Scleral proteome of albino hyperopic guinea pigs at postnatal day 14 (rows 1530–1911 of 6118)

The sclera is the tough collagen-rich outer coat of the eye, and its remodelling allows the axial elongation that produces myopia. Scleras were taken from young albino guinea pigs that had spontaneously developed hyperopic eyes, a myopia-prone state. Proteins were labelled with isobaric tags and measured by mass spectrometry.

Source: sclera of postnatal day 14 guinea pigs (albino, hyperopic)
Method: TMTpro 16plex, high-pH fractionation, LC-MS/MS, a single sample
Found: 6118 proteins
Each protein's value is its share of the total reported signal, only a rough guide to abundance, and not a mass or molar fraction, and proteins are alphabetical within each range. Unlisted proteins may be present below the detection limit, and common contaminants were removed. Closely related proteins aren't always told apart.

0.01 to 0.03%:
Collagen type XV alpha 1 chain (A0A286X9D4)
PDZ domain-containing protein (A0A286XX21)
ABC transporter domain-containing protein (ABCD3) [H0UXQ6]
Uncharacterized protein (ABI1) [H0VQZ8]
Uncharacterized protein (ACBD3) [H0V9I4]
LMWPc domain-containing protein (ACP1) [A0A286Y3N8]
Uncharacterized protein (ACTN3) [H0UZX0]
Uncharacterized protein (ADPGK) [A0A286XDN8]
AAA domain-containing protein (AFG3L2) [A0A286XPE6]
SERPIN domain-containing protein (AGT) [A0A286X772]
Uncharacterized protein (Aida) [H0VB39]
Uncharacterized protein (AIMP2) [H0VS03]
Aldehyde dehydrogenase (ALDH3A2) [H0VPJ5]
Glyco_trans_2-like domain-containing protein (ALG5) [H0V365]
Fibrinogen C-terminal domain-containing protein (ANGPTL2) [H0UYD6]
MYND-type domain-containing protein (ANKMY2) [H0VJC5]
AP complex subunit sigma (AP2S1) [H0W7J7]
Str_synth domain-containing protein (APMAP) [H0VBM4]
Uncharacterized protein (Arf4) [A0A286XK82]
Uncharacterized protein (ARF5) [H0V7C2]
Arf-GAP domain-containing protein (ARFGAP1) [A0A286XK42]
Uncharacterized protein (ARHGEF2) [A0A286XB69]
Uncharacterized protein (ARHGEF6) [H0VH20]
RBR-type E3 ubiquitin transferase (ARIH1) [H0V1E6]
Uncharacterized protein (ARL1) [H0VWB2]
Arrestin_C domain-containing protein (ARRB1) [A0A286XTY6]
Sulfatase domain-containing protein (ARSB) [A0A286Y0N4]
B30.2/SPRY domain-containing protein (ASH2L) [H0V0L6]
Sodium/potassium-transporting ATPase subunit alpha (ATP1A2) [A0A286XUZ1]
ATP synthase subunit beta (ATP5B) [Q0QEP1]
Uncharacterized protein (ATP5F1E) [A0A286Y3Q0]
Uncharacterized protein (Atp5me) [A0A286XDX6]
ATP synthase-coupling factor 6, mitochondrial (ATP5PF) [H0V3R6]
V-type proton ATPase subunit (ATP6V0D1) [H0VHZ4]
Uncharacterized protein (ATP6V1D) [H0VDT7]
V-type proton ATPase subunit H (ATP6V1H) [A0A286XWM6]
Ataxin 2 (ATXN2) [H0UW34]
LsmAD domain-containing protein (ATXN2L) [A0A286XY61]
Uncharacterized protein (BAG3) [H0VAD2]
Uncharacterized protein (BAG5) [H0VUQ4]
Uncharacterized protein (Banf1) [A0A286XZA5]
Uncharacterized protein (BCAM) [H0VP15]
Branched-chain-amino-acid aminotransferase (BCAT2) [H0VM89]
Uncharacterized protein (BDH1) [A0A286XXH8]
Uncharacterized protein (Bst1) [H0VV97]
tRNA-synt_1e domain-containing protein (CARS) [H0V4M6]
Uncharacterized protein (CBR3) [A0A286XNN6]
Uncharacterized protein (CBX1) [A0A286XV31]
Uncharacterized protein (CCDC124) [H0VY33]
Uncharacterized protein (CCDC22) [H0WDS3]
Uncharacterized protein (CCDC6) [H0VP96]
Uncharacterized protein (CCN2) [H0W019]
Link domain-containing protein (CD44) [H0VAV9]
Ig-like domain-containing protein (CD47) [A0A286XUT6]
Tetraspanin (CD81) [H0VGF6]
Tetraspanin (CD9) [A0A286XXW3]
Uncharacterized protein (CGREF1) [H0UT31]
Uncharacterized protein (CHP1) [A0A286XGD5]
Anamorsin (CIAPIN1) [A0A286XWU0]
C-type lectin domain-containing protein (CLEC11A) [A0A286Y5U6]
Uncharacterized protein (CNBP) [A0A286XE82]
Uncharacterized protein (CNOT1) [H0VMT0]
DUF3456 domain-containing protein (CNPY3) [H0VWE9]
Uncharacterized protein (CNRIP1) [A0A286XRA9]
Uncharacterized protein (COL6A6) [H0VAA7]
Uncharacterized protein (COMP) [H0W2L9]
Uncharacterized protein (COMT) [A0A286XRD6]
MPN domain-containing protein (COPS5) [H0VK04]
COX6C domain-containing protein (COX6C) [H0VR28]
Uncharacterized protein (CPA3) [H0UWA8]
Uncharacterized protein (Cplx2) [A0A286XDS8]
Uncharacterized protein (CPN2) [A0A286XG55]
Carn_acyltransf domain-containing protein (CRAT) [H0W270]
Uncharacterized protein (CRELD2) [H0W0E5]
Uncharacterized protein (CRIP2) [A0A286Y5A6]
Uncharacterized protein (CRKL) [A0A286XQS7]
AlphaA-crystallin (Cryaa) [Q06EY3]
BetaB1-crystallin (Crybb1) [A7L5B2]
GammaB-crystallin (Crygb) [A3RLE0]
Tyrosine-protein kinase (CSK) [H0V0W0]
Protein kinase domain-containing protein (Csnk1a1) [A0A286XXZ0]
Casein kinase II subunit beta (CSNK2B) [A0A286XQ20]
Uncharacterized protein (CSRP3) [A0A286XF58]
Cystatin domain-containing protein (CST3) [A0A286XWV2]
RRM domain-containing protein (CSTF2) [H0VSX9]
CTP synthase (CTPS1) [H0V0R8]
CTP synthase (CTPS2) [A0A286XAJ3]
Uncharacterized protein (CTSV) [H0VE49]
Pept_C1 domain-containing protein (CTSZ) [H0W265]
CULLIN_2 domain-containing protein (CUL1) [H0W0H3]
CULLIN_2 domain-containing protein (CUL4A) [H0VA86]
Uncharacterized protein (CUL7) [H0VD98]
Uncharacterized protein (CYBC1) [A0A286XLC9]
Uncharacterized protein (DAAM2) [A0A286Y3B6]
Dihydrolipoamide acetyltransferase component of pyruvate dehydrogenase complex (DBT) [H0V8J5]
Uncharacterized protein (DCTN4) [A0A286Y574]
DCN1-like protein (Dcun1d1) [H0W1T5]
Uncharacterized protein (Dcxr) [A0A286XQT6]
Uncharacterized protein (Ddt) [A0A286Y4U7]
RNA helicase (DDX18) [H0VAC0]
Uncharacterized protein (DIAPH1) [A0A286XEN6]
PUA domain-containing protein (DKC1) [H0VD77]
Uncharacterized protein (DNAJC1) [H0VL64]
Uncharacterized protein (DOCK1) [H0VTH6]
OBG-type G domain-containing protein (DRG1) [A0A286X768]
Dynein light chain (DYNLL1) [A0A286XJA2]
S1-like domain-containing protein (Eif1ax) [A0A286XLT6]
Eukaryotic translation initiation factor 2A (EIF2A) [H0V832]
Interferon-induced double-stranded RNA-activated protein kinase (EIF2AK2) [H0VKW6]
Uncharacterized protein (Eif4e) [A0A286XS61]
RRM domain-containing protein (EIF4H) [A0A286XKU5]
Uncharacterized protein (ELAVL1) [H0VK78]
ELMO domain-containing protein (ELMOD2) [A0A286XHR1]
Skp1_POZ domain-containing protein (ELOC) [A0A286XZN3]
LEM domain-containing protein (EMD) [H0UZ10]
EMAP like 2 (EML2) [H0VNT2]
WD_REPEATS_REGION domain-containing protein (EML3) [A0A286X7R3]
Uncharacterized protein (ENDOD1) [H0UY00]
Uncharacterized protein (ENSA) [A0A286XE33]
Uncharacterized protein (ENTPD5) [H0VF14]
ENTH domain-containing protein (EPN2) [A0A286XXG1]
Uncharacterized protein (ERGIC3) [H0VTY3]
Enhancer of rudimentary homolog (ERH) [A0A286XXY4]
PHB domain-containing protein (ERLIN2) [A0A286XFV8]
RRM domain-containing protein (EWSR1) [A0A286XG79]
Exocyst complex component 7 (EXOC7) [A0A286X875]
Uncharacterized protein (F10) [H0V549]
FABP domain-containing protein (FABP3) [A0A286Y1L9]
FABP domain-containing protein (FABP4) [A0A286Y458]
UBX domain-containing protein (FAF2) [H0VEC6]
ILEI domain-containing protein (FAM3C) [A0A286Y3C8]
CYFIP related Rac1 interactor B (FAM49B) [H0UVV6]
Uncharacterized protein (FIBIN) [H0VED4]
Peptidylprolyl isomerase (FKBP11) [A0A286XC55]
Peptidylprolyl isomerase (FKBP8) [H0W8E5]
Uncharacterized protein (FN3KRP) [H0VGU6]
Formin binding protein 1 (FNBP1) [A0A286XQW9]
Uncharacterized protein (FNDC3B) [H0VJT6]
DUF3730 domain-containing protein (FOCAD) [H0VPR4]
Polypeptide N-acetylgalactosaminyltransferase (GALNT5) [H0UV09]
H/ACA ribonucleoprotein complex subunit (GAR1) [A0A286XPM9]
Glucosylceramidase (GBA) [H0V090]
Uncharacterized protein (GBE1) [H0V7G5]
GB1/RHD3-type G domain-containing protein (GBP1) [H0VSD9]
GYF domain-containing protein (GIGYF2) [A0A286XDM9]
PDZ domain-containing protein (GIPC1) [H0W7Y7]
Uncharacterized protein (GIT1) [H0V642]
Gap junction protein (Gja1) [H0W5E9]
Lactoylglutathione lyase (GLO1) [A0A286Y228]
Glia maturation factor (GMFB) [A0A286XZW3]
GMP reductase (GMPR2) [A0A286Y002]
Uncharacterized protein (GNAO1) [H0VT90]
Uncharacterized protein (GOLPH3) [A0A286XZD3]
PDZ domain-containing protein (Gopc) [H0VG69]
PKD domain-containing protein (GPNMB) [H0VSH2]
Glutathione peroxidase (GPX8) [A0A286Y185]
Uncharacterized protein (GSR) [H0V542]
Ig-like domain-containing protein (H0V0F4)
CUB domain-containing protein (H0VBL5)
NTR domain-containing protein (H0W7A0)
Histone H2A (H2AFV) [H0UUP0]
Very-long-chain (3R)-3-hydroxyacyl-CoA dehydratase (HACD3) [H0VP33]
Uncharacterized protein (HAPLN3) [A0A286XN23]
HBS1 like translational GTPase (HBS1L) [H0V949]
3-hydroxyisobutyrate dehydrogenase (HIBADH) [H0W439]
Uncharacterized protein (HMGB2) [H0V150]
Uncharacterized protein (HMGN1) [A0A286XWV7]
Heterogeneous nuclear ribonucleoprotein D like (HNRNPDL) [H0VTS7]
Uncharacterized protein (HPCAL1) [A0A286XYY3]
Uncharacterized protein (HSD17B10) [A0A286XYY1]
SCP2 domain-containing protein (HSDL2) [H0V019]
Inosine-5'-monophosphate dehydrogenase (IMPDH2) [H0VFS3]
IRF-2BP1_2 domain-containing protein (IRF2BPL) [H0WB99]
Integrin_alpha2 domain-containing protein (ITGA5) [H0VAS8]
Uncharacterized protein (ITIH5) [H0VH12]
Uncharacterized protein (JUP) [H0V0I7]
Uncharacterized protein (KDSR) [A0A286XK51]
Uncharacterized protein (KRAS) [A0A286XKR3]
IF rod domain-containing protein (KRT19) [A0A286XP79]
Uncharacterized protein (L1CAM) [H0V5N6]
Uncharacterized protein (LANCL2) [A0A286XMK1]
MSC domain-containing protein (LEMD3) [A0A286XYW5]
Uncharacterized protein (LGMN) [H0UVQ4]
Uncharacterized protein (LNPEP) [H0VNM7]
M20_dimer domain-containing protein (LOC100714326) [H0W3C2]
ATP-dependent RNA helicase (LOC100715543) [A0A286XR46]
glutathione transferase (LOC100717598) [A0A286XP07]
Ubiquitin-like domain-containing protein (LOC100722668) [A0A286Y4S2]
NIPSNAP domain-containing protein (LOC100722727) [A0A286XB03]
Arpin (LOC100727246) [A0A286XLM4]
Uncharacterized protein (LOC100729928) [A0A286XZ54]
IF rod domain-containing protein (LOC100732369) [A0A286XNZ7]
Heterogeneous nuclear ribonucleoprotein A1 (LOC100732533) [H0W8M5]
Ribosomal protein L36a (LOC100735288) [H0VDY1]
B3_4 domain-containing protein (LRRC47) [H0VS64]
Uncharacterized protein (LTBP3) [A0A286Y156]
Protein kinase domain-containing protein (MAPKAPK2) [A0A286XQ19]
Uncharacterized protein (MBD1) [A0A286XLD5]
Uncharacterized protein (MBNL1) [H0VJC8]
MCU domain-containing protein (MCU) [A0A286XMC5]
MICOS complex subunit MIC13 (MICOS13) [H0W335]
Uncharacterized protein (MIF) [A0A286X7L6]
Uncharacterized protein (MME) [H0VBC2]
DOMON domain-containing protein (MOXD1) [H0UYT3]
Mannose-6-phosphate isomerase (MPI) [H0VHT6]
Uncharacterized protein (MTA2) [H0VQP4]
ANK_REP_REGION domain-containing protein (MTPN) [A0A286XBT1]
Uncharacterized protein (MYADM) [A0A286XGW0]
Uncharacterized protein (MYOM2) [H0UYH2]
Uncharacterized protein (NAALAD2) [A0A286XXX9]
ATP-dependent (S)-NAD(P)H-hydrate dehydratase (NAXD) [H0W3Y8]
NAD(P)H-hydrate epimerase (NAXE) [H0W4F9]
Peptidase_M28 domain-containing protein (NCLN) [A0A286XLY2]
Uncharacterized protein (NCOA5) [A0A286XA41]
Uncharacterized protein (NDRG1) [H0VI56]
Uncharacterized protein (NDUFA4) [A0A286Y030]
Uncharacterized protein (Ndufa7) [H0UXL5]
NADH dehydrogenase [ubiquinone] 1 alpha subcomplex subunit 8 (NDUFA8) [H0W703]
NADH dehydrogenase [ubiquinone] 1 beta subcomplex subunit 8, mitochondrial (Ndufb8) [A0A286XHB8]
Complex1_30kDa domain-containing protein (NDUFS3) [H0V742]
Uncharacterized protein (Ndufs4) [A0A286XAG7]
Ubiquitin-like domain-containing protein (NEDD8) [A0A286XT26]
Nuclear factor 1 (NFIB) [A0A286XJ06]
NIPSNAP domain-containing protein (NIPSNAP1) [H0W7Q5]
CYTOSOL_AP domain-containing protein (NPEPL1) [H0VE88]
Neuropilin (NRP1) [H0VDN9]
SAM_MT_RSMB_NOP domain-containing protein (NSUN2) [H0VBT0]
5'-nucleotidase (NT5C3A) [H0VP86]
Uncharacterized protein (NT5DC2) [A0A286XD05]
Nudix hydrolase domain-containing protein (NUDT21) [A0A286XR81]
PID domain-containing protein (NUMB) [A0A286Y243]
Nuclear pore complex protein (NUP107) [H0VCS9]
Uncharacterized protein (Nup214) [H0V049]
NTF2 domain-containing protein (NUTF2) [A0A286XWF0]
25A_SYNTH_3 domain-containing protein (OAS1) [A0A286X8S4]
PRKCSH domain-containing protein (OS9) [A0A286XUT0]
Protein kinase domain-containing protein (OXSR1) [H0VDD6]
Uncharacterized protein (P3H4) [H0W6K3]
Uncharacterized protein (PARVA) [A0A286XSD9]
Uncharacterized protein (PCK2) [H0VI00]
Proliferating cell nuclear antigen (PCNA) [H0VE65]
Uncharacterized protein (PCYT2) [A0A286XSS3]
Uncharacterized protein (PDCD6) [H0W5E6]
Uncharacterized protein (PDLIM7) [H0UYD2]
Uncharacterized protein (PECAM1) [H0VL50]
Profilin (PFN2) [A0A286XW11]
Uncharacterized protein (PGAM5) [A0A286XWQ4]
Uncharacterized protein (PHF5A) [A0A286XNX6]
Uncharacterized protein (PHPT1) [A0A286XGU9]
PID domain-containing protein (PID1) [A0A286XRT0]
M16C_associated domain-containing protein (PITRM1) [H0UW74]
Pyridoxal phosphate homeostasis protein (PLPBP) [H0VLY8]
acidPPc domain-containing protein (Plpp1) [H0VFG6]
acidPPc domain-containing protein (Plpp3) [H0WCA0]
Sema domain-containing protein (PLXNA1) [H0VRV7]
Phosphomannomutase (PMM2) [A0A286Y5U0]
Uncharacterized protein (PNN) [A0A286X870]
CAP10 domain-containing protein (POGLUT1) [H0VD51]
Uncharacterized protein (PPA2) [H0VLZ8]
Uncharacterized protein (PPFIA1) [H0VWX2]
Peptidyl-prolyl cis-trans isomerase (PPIH) [A0A286Y0Q2]
PPM-type phosphatase domain-containing protein (PPM1A) [H0UYM7]
Uncharacterized protein (Ppp1r2) [A0A286XTK3]
PDZ domain-containing protein (PPP1R9B) [A0A286XTN8]
Uncharacterized protein (PPT1) [H0V679]
Thioredoxin domain-containing protein (PRDX3) [A0A286XCF9]
Non-specific serine/threonine protein kinase (PRKAA1) [H0V5H1]
Protein kinase C delta type (PRKCD) [A0A286XKT6]
Proteasome subunit alpha type (Psma2) [A0A286Y3W0]
Proteasome subunit beta (PSMB4) [H0VSU2]
Proteasome subunit beta (PSMB7) [H0VAZ7]
PCI domain-containing protein (PSMD13) [H0V183]
MPN domain-containing protein (PSMD14) [H0V6I5]
VWFA domain-containing protein (PSMD4) [A0A286XRW2]
Uncharacterized protein (PSME2) [A0A286Y257]
Uncharacterized protein (PSME3) [A0A286Y4Q8]
Serine/threonine-protein phosphatase 2A activator (PTPA) [A0A286X7Z1]
Receptor-type tyrosine-protein phosphatase alpha (PTPRA) [H0WB62]
Uncharacterized protein (PTPRG) [H0V0A9]
Uncharacterized protein (PTPRS) [H0VMJ7]
Pyrroline-5-carboxylate reductase (Pycr2) [H0V602]
Decay-accelerating factor (GDab-SEC) (Q5TYM3)
Uncharacterized protein (RAB12) [H0W717]
Uncharacterized protein (RAB4A) [A0A286XLG5]
Uncharacterized protein (RAB5A) [H0V568]
Uncharacterized protein (RABEP1) [A0A286Y0G8]
Uncharacterized protein (RABEP2) [H0UXI4]
WD_REPEATS_REGION domain-containing protein (RAE1) [H0VDH3]
RanBD1 domain-containing protein (RANBP1) [A0A286XUG1]
RanGAP1_C domain-containing protein (RANGAP1) [H0V329]
G-patch domain-containing protein (RBM17) [A0A286Y523]
RNA binding motif protein 39 (RBM39) [A0A286Y232]
Uncharacterized protein (RBM4) [H0VN63]
Uncharacterized protein (RCVRN) [A0A286XG28]
Replication factor C subunit 1 (RFC1) [H0V2Q7]
Uncharacterized protein (RIDA) [A0A286XTW4]
Uncharacterized protein (Rpl35a) [H0VTD8]
Ribosomal protein L37 (Rpl37) [A0A286XX70]
Uncharacterized protein (Rpl37a) [A0A286XCQ6]
Uncharacterized protein (RPL38) [H0VDL2]
Uncharacterized protein (RPS14) [H0W4J5]
Uncharacterized protein (Rps25) [H0VNE6]
Uncharacterized protein (RPS28) [H0W364]
Uncharacterized protein (RRAGA) [H0VW32]
Uncharacterized protein (RRAGC) [H0VAH5]
Ribonucleoside-diphosphate reductase (RRM1) [A0A286X924]
Protein S100 (S100A11) [H0VFB0]
S_100 domain-containing protein (S100A13) [H0V6D6]
SAM domain-containing protein (SAMD9L) [H0W7Y2]
Uncharacterized protein (SAR1A) [A0A286XD95]
Uncharacterized protein (SCARF2) [A0A286XGQ5]
Sacchrp_dh_NADP domain-containing protein (SCCPDH) [A0A286XX04]
Uncharacterized protein (SEC24A) [H0VRP0]
Uncharacterized protein (SEH1L) [H0V7I2]
Fibronectin type-II domain-containing protein (SEL1L) [A0A286Y4P1]
SERPIN domain-containing protein (SERPINA6) [H0W8T6]
SERPIN domain-containing protein (SERPINB8) [A0A286XLL6]
CCHC-type domain-containing protein (SF1) [A0A286XAD8]
Sidoreflexin (SFXN1) [H0VGM4]
Uncharacterized protein (SGCB) [A0A286XI46]
CADG domain-containing protein (SGCE) [A0A286Y5C3]
Uncharacterized protein (SGPL1) [A0A286X9Q2]
TPR_REGION domain-containing protein (SGTA) [A0A286XEB3]
Uncharacterized protein (SH3GLB1) [A0A286Y5C7]
SKI2 subunit of superkiller complex (SKIV2L) [H0UVX8]
Uncharacterized protein (SLC25A1) [H0UWY6]
Solute carrier family 27 member 1 (SLC27A1) [H0VFB2]
SWI/SNF related, matrix associated, actin dependent regulator of chromatin, subfamily d, member 2 (SMARCD2) [H0VJ09]
Uncharacterized protein (SNRPA) [H0VHX0]
Small nuclear ribonucleoprotein-associated protein (SNRPN) [H0VWH8]
PX domain-containing protein (SNX12) [H0VK45]
PX domain-containing protein (SNX7) [A0A286Y454]
PKS_ER domain-containing protein (SORD) [H0UY33]
Sortilin (SORT1) [H0V0A1]
Uncharacterized protein (SPCS3) [H0VCL1]
Uncharacterized protein (SPON1) [A0A286XTL2]
Uncharacterized protein (Srgap2) [H0VDG0]
Uncharacterized protein (SRP14) [A0A286XZ13]
RRM domain-containing protein (SRSF3) [A0A286XIK7]
Syntaxin 12 (STX12) [H0VN38]
t-SNARE coiled-coil homology domain-containing protein (STX5) [A0A286XI54]
PC4 domain-containing protein (SUB1) [A0A286XBW5]
Succinate--CoA ligase (SUCLG1) [H0UZW0]
Transcription elongation factor spt6 (SUPT6H) [H0UW78]
MARVEL domain-containing protein (SYPL1) [A0A286XLE6]
Uncharacterized protein (TARDBP) [A0A286XX33]
Uncharacterized protein (TBC1D9B) [H0VIV1]
CAP-Gly domain-containing protein (TBCB) [H0VKN9]
LisH domain-containing protein (TCOF1) [A0A286XID6]
Uncharacterized protein (TFAM) [A0A286XV12]
Mitochondrial import inner membrane translocase subunit TIM44 (TIMM44) [H0UXH8]
GOLD domain-containing protein (TMED9) [H0V3W8]
Uncharacterized protein (TMEM214) [H0V4P3]
Transportin 1 (TNPO1) [H0V141]
Uncharacterized protein (TPD52L1) [H0VN29]
RRM domain-containing protein (TRA2A) [H0VHK3]
HATPase_c domain-containing protein (TRAP1) [H0V4E3]
Superkiller complex protein 3 (TTC37) [H0VPF4]
Uncharacterized protein (TTLL12) [A0A286XC85]
DUF953 domain-containing protein (TXNDC17) [H0UZK8]
ANK_REP_REGION domain-containing protein (UACA) [H0VBM3]
Uncharacterized protein (UAP1) [H0V3F7]
UBA_e1_C domain-containing protein (UBA6) [H0UX90]
UBA domain-containing protein (UBAP2L) [A0A286XU76]
Uncharacterized protein (UBE2K) [A0A286XLR5]
UBIQUITIN_CONJUGAT_2 domain-containing protein (UBE2O) [H0VKW4]
Ubiquitin carboxyl-terminal hydrolase (Uchl3) [H0VL12]
Uncharacterized protein (UFD1) [H0UY57]
USP domain-containing protein (USP47) [H0V7U3]
Vacuolar protein sorting-associated protein 11 homolog (VPS11) [H0V7U2]
Uncharacterized protein (VPS26B) [A0A286Y0U7]
WH2 domain-containing protein (WASF2) [H0VLA7]
Uncharacterized protein (WASHC4) [H0V7S3]
Uncharacterized protein (WASL) [H0V0H9]
Uncharacterized protein (Wbp11) [H0V4Z6]
WD_REPEATS_REGION domain-containing protein (WDR44) [H0VKR9]
Uncharacterized protein (WLS) [H0VLE7]
Ku domain-containing protein (XRCC5) [H0VKX8]
Ku domain-containing protein (XRCC6) [H0V143]
Uncharacterized protein (YKT6) [A0A286Y5N7]
YLP motif containing 1 (YLPM1) [H0W9Y0]
Zinc finger RNA binding protein (ZFR) [H0UUW7]